**hutI (Imidazolonepropionase), Bacillus subtilis**

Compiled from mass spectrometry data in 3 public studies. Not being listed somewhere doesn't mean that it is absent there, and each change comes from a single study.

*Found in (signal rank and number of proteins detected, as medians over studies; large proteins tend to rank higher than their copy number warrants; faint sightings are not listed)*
spores | #330 of 1300 (1 study)
spores and germinating cells | #900 of 1500 (1 study)

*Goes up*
transition phase vs late exponential phase, wild type [Bacillus subtilis 168 cells grown in LB]: 1.9x (n=4)

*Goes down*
60 min at 54 °C vs before heat shock, wild type [Bacillus subtilis cultures grown in LB medium at 37 °C]: 3.7x (n=3)